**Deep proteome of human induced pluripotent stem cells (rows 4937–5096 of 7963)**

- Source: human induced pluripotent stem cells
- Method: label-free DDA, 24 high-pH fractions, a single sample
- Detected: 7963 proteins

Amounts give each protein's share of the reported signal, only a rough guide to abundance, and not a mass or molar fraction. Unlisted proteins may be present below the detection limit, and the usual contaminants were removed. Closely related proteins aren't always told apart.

rank	gene name	accession	abundance (ppm)
4937	B3GALNT2	Q8NCR0	11
4938	ESRRA	P11474	11
4939	ULK1	O75385	11
4940	AHCYL2	Q96HN2	11
4941	LBR	Q14739	11
4942	UTP3	Q9NQZ2	11
4943	TEAD3	Q99594	11
4944	C2CD4C	Q8TF44	11
4945	MADD	Q8WXG6	11
4946	NF2	P35240	11
4947	BARD1	Q99728	11
4948	MCF2L	O15068	11
4949	SLFN5	Q08AF3	11
4950	RPUSD1	Q9UJJ7	11
4951	COA4	Q9NYJ1	11
4952	NUBP1	P53384	11
4953	PGS1	Q32NB8	11
4954	LIPA	P38571	11
4955	ALAS1	P13196	11
4956	INO80C	Q6PI98	11
4957	CENPT	Q96BT3	11
4958	GRK6	P43250	11
4959	MEST	Q5EB52	11
4960	CFAP97	Q9P2B7	11
4961	RER1	O15258	11
4962	RMDN1	Q96DB5	11
4963	ZNF667	Q5HYK9	11
4964	RUSC1	Q9BVN2	11
4965	HOOK3	Q86VS8	11
4966	KATNA1	O75449	10
4967	SNCA	P37840	10
4968	SLC29A1	Q99808	10
4969	NUDT19	A8MXV4	10
4970	EURL	Q9NYK6	10
4971	TUBB1	Q9H4B7	10
4972	AP1S2	P56377	10
4973	UXS1	Q8NBZ7	10
4974	VPS53	Q5VIR6	10
4975	SMNDC1	O75940	10
4976	CA8	P35219	10
4977	PNPLA2	Q96AD5	10
4978	RECQL5	O94762	10
4979	FCF1	Q9Y324	10
4980	CSNK1G1	Q9HCP0	10
4981	TGFBRAP1	Q8WUH2	10
4982	EIF2D	P41214	10
4983	HIF1AN	Q9NWT6	10
4984	SNAP29	O95721	10
4985	DTWD2	Q8NBA8	10
4986	UBP1	Q9NZI7	10
4987	GRN	P28799	10
4988	GMEB1	Q9Y692	10
4989	TSC22D1	Q15714	10
4990	ATG3	Q9NT62	10
4991	VRK3	Q8IV63	10
4992	HTRA2	O43464	10
4993	CHST4	Q8NCG5	10
4994	ACAD11	Q709F0	10
4995	AKAP11	Q9UKA4	10
4996	HID1	Q8IV36	10
4997	RETREG2	Q8NC44	10
4998	MTMR10	Q9NXD2	10
4999	CHD6	Q8TD26	10
5000	HINT3	Q9NQE9	10
5001	ZNF649	Q9BS31	10
5002	NOL12	Q9UGY1	10
5003	ZNFX1	Q9P2E3	10
5004	DENND4C	Q5VZ89	10
5005	PKD2	Q13563	10
5006	OTULIN	Q96BN8	10
5007	MLLT1	Q03111	10
5008	MMS22L	Q6ZRQ5	10
5009	SIX5	Q8N196	10
5010	LRP8	Q14114	10
5011	MRPL55	Q7Z7F7	10
5012	ITGA5	P08648	10
5013	MRM3	Q9HC36	10
5014	PLEKHG2	Q9H7P9	10
5015	NDUFS6	O75380	10
5016	ARL15	Q9NXU5	10
5017	FAM222B	Q8WU58	10
5018	CDCA5	Q96FF9	10
5019	PHYH	O14832	10
5020	VEZF1	Q14119	10
5021	TNRC6A	Q8NDV7	10
5022	KBTBD8	Q8NFY9	10
5023	SETMAR	Q53H47	10
5024	RANBP6	O60518	10
5025	CAMKMT	Q7Z624	10
5026	FHDC1	Q9C0D6	10
5027	FIG4	Q92562	10
5028	MLKL	Q8NB16	10
5029	PMF1	Q6P1K2	10
5030	ZNF280C	Q8ND82	10
5031	ABCC5	O15440	10
5032	CDC42BPA	Q5VT25	10
5033	NGRN	Q9NPE2	10
5034	GMIP	Q9P107	10
5035	SH3BGRL	O75368	10
5036	NAV2	Q8IVL1	10
5037	RWDD2A	Q9UIY3	10
5038	CAPN15	O75808	10
5039	CPNE2	Q96FN4	10
5040	SLC27A4	Q6P1M0	10
5041	SYNRG	Q9UMZ2	10
5042	C11orf68	Q9H3H3	10
5043	STARD4	Q96DR4	10
5044	ACD	Q96AP0	10
5045	AMBRA1	Q9C0C7	9.9
5046	FCHSD1	Q86WN1	9.9
5047	DHRS4	Q9BTZ2	9.9
5048	ATP6AP2	O75787	9.9
5049	PAN2	Q504Q3	9.9
5050	TPD52L1	Q16890	9.9
5051	TSPYL1	Q9H0U9	9.9
5052	MFSD10	Q14728	9.9
5053	RASA2	Q15283	9.9
5054	ATP5PD	O75947	9.9
5055	TBC1D31	Q96DN5	9.9
5056	STK3	Q13188	9.9
5057	ZBTB12	Q9Y330	9.9
5058	WDR35	Q9P2L0	9.9
5059	CHTF8	P0CG13	9.9
5060	REXO2	Q9Y3B8	9.8
5061	PPP1R2B/PPP1R2	Q6NXS1	9.8
5062	GOLPH3	Q9H4A6	9.8
5063	SMYD4	Q8IYR2	9.8
5064	SDE2	Q6IQ49	9.8
5065	ISCA2	Q86U28	9.8
5066	PTOV1	Q86YD1	9.8
5067	ROBO1	Q9Y6N7	9.8
5068	CEP250	Q9BV73	9.8
5069	TRIM36	Q9NQ86	9.8
5070	PACS2	Q86VP3	9.8
5071	GSPT2	Q8IYD1	9.8
5072	KAT2A	Q92830	9.8
5073	RBSN	Q9H1K0	9.8
5074	ACSF2	Q96CM8	9.8
5075	RPIA	P49247	9.7
5076	VIL1	P09327	9.7
5077	PHC1	P78364	9.7
5078	MINK1	Q8N4C8	9.7
5079	PSMF1	Q92530	9.7
5080	SEPHS2	Q99611	9.7
5081	EMSY	Q7Z589	9.7
5082	KDF1	Q8NAX2	9.7
5083	REXO1	Q8N1G1	9.7
5084	PRMT9	Q6P2P2	9.7
5085	NUCKS1	Q9H1E3	9.7
5086	MTMR3	Q13615	9.7
5087	ARID4A	P29374	9.7
5088	P4HA2	O15460	9.7
5089	COMMD8	Q9NX08	9.7
5090	HELZ2	Q9BYK8	9.6
5091	CALCOCO2	Q13137	9.6
5092	ZNF268	Q14587	9.6
5093	PURA	Q00577	9.6
5094	ADAMTS7	Q9UKP4	9.6
5095	ST6GAL1	P15907	9.6
5096	UBTD2	Q8WUN7	9.6